EPHA3 – Ephrin type-A receptor 3 in Homo sapiens

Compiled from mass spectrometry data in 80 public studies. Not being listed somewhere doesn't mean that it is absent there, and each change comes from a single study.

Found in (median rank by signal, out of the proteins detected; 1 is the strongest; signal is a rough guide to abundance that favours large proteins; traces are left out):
* LGG275 astrocytoma cells	no. 810 of 5300 (1 study)
* Ewing sarcoma cells	no. 960 of 7300 (1 study)
* iPSC-derived neural cells	no. 1700 of 8300 (1 study)
* iPSC-derived neuronal cells	no. 1900 of 7600 (1 study)
* U251 cells	no. 1600 of 4500 (2 studies, 1500 to 1600)
* 451Lu cells	no. 1500 of 4000 (1 study)
* differentiated neural progenitor cells	no. 2000 of 5900 (1 study)
* choroid plexus organoids	no. 2200 of 6300 (1 study)
* 22Rv1 cells	no. 2200 of 6300 (2 studies, 2000 to 2500)
* CHP-212 cells	no. 1200 of 1900 (1 study)
* lung microvascular endothelial cells	no. 1900 of 4600 (1 study)
* MOLT-4 cells	no. 2400 of 5000 (1 study)
* iPSC-derived cortical neurons	no. 2600 of 5500 (2 studies, 2500 to 2600)
* CHLA-266 cells	no. 1800 of 2700 (1 study)
* cortical organoids	no. 2600 of 4900 (1 study)
* A673 cells	no. 2900 of 5900 (2 studies, 2400 to 3300)
* iPSC-derived astrocytes	no. 3200 of 6000 (2 studies, 3200 to 3300)
* JJN-3 cells	no. 4000 of 8400 (1 study)
* induced neurons	no. 4100 of 8000 (2 studies, 3300 to 4900)
* cerebral organoids	no. 3900 of 7200 (2 studies, 3200 to 4600)
* A375 cells	no. 3900 of 6800 (3 studies, 3300 to 4600)
* Flp-In T-REx 293 cells	no. 4300 of 8300 (1 study)
* 1321N1 cells	no. 5200 of 11000 (1 study)
* Jurkat cells	no. 4800 of 8300 (2 studies, 3300 to 6200)
* A2780 cells	no. 4200 of 6100 (2 studies, 3300 to 5000)
* iPSC-derived neurons	no. 4400 of 6600 (1 study)
* KBM-7 cells	no. 4800 of 7500 (1 study)
* HEK293 Flp-In cells	no. 5200 of 8400 (1 study)
* MDA-MB-468 cells	no. 5900 of 11000 (1 study)
* synovial membrane	no. 4800 of 7000 (1 study)
* MD55A3 cells	no. 5200 of 7700 (1 study)
* prefrontal cortex	no. 5500 of 8500 (1 study)
* HEK293 cells	no. 5800 of 8900 (3 studies, 4600 to 6200)
* lentoid bodies	no. 5800 of 8700 (1 study)
* HCT116 cells	no. 6300 of 9000 (1 study)

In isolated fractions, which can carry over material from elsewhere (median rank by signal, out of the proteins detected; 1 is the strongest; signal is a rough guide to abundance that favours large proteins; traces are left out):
* RS4;11 cells, cell surface	no. 77 of 2600 (1 study)
* glioma cells, extracellular vesicles	no. 240 of 980 (1 study)
* HEK293T cells, lysosomes	no. 440 of 2600 (1 study)
* HEK293T cells, extracellular vesicles	no. 610 of 3400 (2 studies, 310 to 910)
* iPSC-derived astrocytes, extracellular vesicles	no. 770 of 3600 (1 study)
* L363 cells, cell surface	no. 750 of 3000 (1 study)
* Jurkat cells, extracellular vesicles	no. 1100 of 4600 (1 study)
* glioblastoma cells, mitochondria-associated membranes	no. 1900 of 7500 (1 study)

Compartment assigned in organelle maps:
* plasma membrane	U251 cells, HEK293 cells, iNeurons

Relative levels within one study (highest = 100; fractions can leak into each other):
* MDA-MB-157 cells 100, MCF7 cells 28, SUM149PT cells 26, T47D cells 25, down to CAL-51 cells 17
* RS4;11 cells cell surface 100, EBV B lymphoblastoid cells cell surface 1, KOPN-8 cells cell surface 1, SEM cells cell surface 1, down to REH cells cell surface 1
* RCH-ACV cells 100, 697 cells 77, COG-LL-402h cells 70, COG-LL-319h cells 51, down to COG-LL-355h cells 4

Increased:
* human 22Rv1 prostate cancer cells; long-term zinc treatment vs untreated: 4.5× (n=3)
* human CHLA-10 Ewing sarcoma cells with doxycycline-inducible EWSR1-FLI1 shRNA; doxycycline-induced EWSR1-FLI1 knockdown vs untreated: 1.6× (n=3)
* human CHLA-25 Ewing sarcoma cells with doxycycline-inducible EWSR1-ERG shRNA; doxycycline-induced EWSR1-ERG knockdown vs untreated: 1.7× (n=3)
* 10-week cortical organoids differentiated from human induced pluripotent stem cells vs human induced pluripotent stem cells (UCLiOO017-A-1 line); cortical organoids (IDMA medium) vs undifferentiated iPSCs: quantified only in IDMA organoid (n=3)
* 10-week cortical organoids differentiated from human induced pluripotent stem cells vs human induced pluripotent stem cells (UCLiOO017-A-1 line); cortical organoids (BrainPhys medium) vs undifferentiated iPSCs: quantified only in BrainPhys organoid (n=3)
* human neural stem cells differentiated in culture for 14 days vs human neural stem cells in culture; 14 days of differentiation (PBS) vs undifferentiated: 2.3× (n=3)
* human EW-1 Ewing sarcoma cells with doxycycline-inducible EWSR1-FLI1 shRNA; doxycycline-induced EWSR1-FLI1 knockdown vs untreated: 2.8× (n=3)
* human EW-3 Ewing sarcoma cells with doxycycline-inducible EWSR1-ERG shRNA; doxycycline-induced EWSR1-ERG knockdown vs untreated: 1.5× (n=3)
* human EW-7 Ewing sarcoma cells with doxycycline-inducible EWSR1-FLI1 shRNA; doxycycline-induced EWSR1-FLI1 knockdown vs untreated: 2.6× (n=3)
* human Hap1 cells; chloroquine vs untreated, both DDI2 knockout: 2.1× (n=2)
* lysosomes purified from human HEK293T cells; LYSET knockout vs wild type: 4.8× (n=3)
* human hiPSC-derived Ngn2-induced neurons vs human hiPSCs; Ngn2-induced neurons (18 days) vs hiPSCs: 13× (n=2)
* human iPSC-derived NGN2-induced glial-free excitatory neurons (igNeurons) differentiated from iPSCs; day 40 neurons vs undifferentiated iPSCs: 1.5× (n=3)
* human iPSC-derived cells carrying doxycycline-inducible NGN2, cultured feeder-free; day 7 of neuronal induction vs undifferentiated iPSCs: quantified only in Day 7 neurons (n=3)
* human iPSC-derived cells carrying doxycycline-inducible NGN2, cultured feeder-free; day 14 of neuronal induction vs undifferentiated iPSCs: quantified only in Day 14 neurons (n=3)
* human MHH-ES-1 Ewing sarcoma cells with doxycycline-inducible EWSR1-FLI1 shRNA; doxycycline-induced EWSR1-FLI1 knockdown vs untreated: 1.7× (n=3)
* hSYN1::dTomato-positive cells FACS-sorted from telencephalic organoids grown from human H9 dual reporter stem cells; day 120 vs day 40 in hSYN1::dTomato+ neurons: 2× (n=3)
* neurons differentiated from human pluripotent stem cells; fragile X syndrome vs control: 2.1× (n=4)
* human POE Ewing sarcoma cells with doxycycline-inducible EWSR1-FLI1 shRNA; doxycycline-induced EWSR1-FLI1 knockdown vs untreated: 1.6× (n=3)
* intact dorsal forebrain-enriched telencephalic organoids grown from human H9 embryonic stem cells; day 90 vs day 60: 1.4× (n=3)

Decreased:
* human A375 melanoma cells; riboflavin-deficient vs 1 µM riboflavin medium, 96 h: 1.8× (n=5)
* human A375 melanoma cells; riboflavin-deficient vs 1 µM riboflavin medium, 144 h: 2.1× (n=5)
* human HEK293 wild-type cells; hypoxia (1% O2, 1 week) vs normoxia (21% O2): 1.5× (n=3)
* human HEK293T cells; chronic heat stress 39 °C for 4 days vs 37 °C, wild type: 1.6× (n=3)
* human HEK293T cells; MARCHF6 knockout vs non-targeting control: 1.4× (n=3)
* human H9 embryonic stem cell-derived induced neurons at day 12 of differentiation; FAM134C-GFP rescue vs double knockout without rescue: 1.4× (n=3)
* fresh-frozen tumour tissue from patients with liver or bile duct cancers; hepatocellular carcinoma vs intrahepatic cholangiocarcinoma on normal liver: 8.6× (n=6)
* human LNCaP prostate cancer cells vs human RWPE-1 benign prostate epithelial cells; LNCaP prostate cancer cells vs benign RWPE-1 cells, both in MEM: 2.5× (n=3)
* early-stage non-small cell lung cancer tumours; squamous cell carcinoma vs adenocarcinoma: 1.4× (n=32)
* early-stage non-small cell lung cancer tumours; large cell neuroendocrine carcinoma vs adenocarcinoma: 1.6× (n=10)
* human MD55A3 melanoma cells; IFNγ (250 U/ml, 48 h) vs untreated: quantified only in Untreated (n=2)
* human ReNcell neural stem cells differentiated into neurons; day 18 vs day 0 of neuronal induction, 2D culture: 1.5× (n=2)

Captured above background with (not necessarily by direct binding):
* BirA*-FLAG bait BioID streptavidin pull-downs from human Flp-In T-REx 293 cells; Kir2.1 wild-type BioID vs transmembrane control BioID: quantified only in Kir2.1 WT (n=3)
* streptavidin pull-downs of miniTurbo proximity labelling in human Flp-In T-REx 293 cells; LYN-miniTurbo pull-down vs GFP-miniTurbo, both DMSO: 12× (n=3)
* cell surface of human 293T cells; biotinylated glycoproteins vs non-biotinylated background, TECPR2 mutant cells: 130× (n=4)
* streptavidin pull-downs from human HEK293 T-REx cells expressing BirA*-FLAG fusions, induced with tetracycline and treated with biotin; EPHA2-BirA*-FLAG BioID vs YFP-BirA*-FLAG control: quantified only in EPHA2 BioID (n=3)
* streptavidin pull-downs from patient-derived glioblastoma culture U3047MG; endocytosed biotinylated capture vs control capture, hypoxia: 13× (n=3)
* streptavidin pull-downs from patient-derived glioblastoma culture U3017MG; surface-biotinylated capture vs control capture, hypoxia: 23× (n=3)
* streptavidin pull-downs from patient-derived glioblastoma culture U3017MG; endocytosed biotinylated capture vs control capture, hypoxia: 9.9× (n=3)

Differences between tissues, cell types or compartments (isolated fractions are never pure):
* extracellular vesicles from conditioned medium of human Jurkat cells; 30,000 g pellet vs 10,000 g pellet: 1.8× higher (n=3)
* extracellular vesicles from conditioned medium of human Jurkat cells; 100,000 g pellet vs 10,000 g pellet: 3× higher (n=3)
* sorted cells of the IDH1-mutant astrocytoma-derived line LGG275 after growth factor withdrawal; CD44-negative GLAST-negative oligodendrocyte-like cells vs CD44-positive GLAST-positive astrocyte-like cells: 2.5× lower (n=3)
* Homo sapiens cell surface; RS4;11 B-ALL cells vs EBV B lymphoblastoid cells: 460× higher (n=3)

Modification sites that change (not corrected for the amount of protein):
* K977 ubiquitylation (diGly remnant) (P29320): human HAP1 cells; GCN2 knockout vs AAVS1 control, both treated with azacytidine (4 h): 3.7× lower (n=3)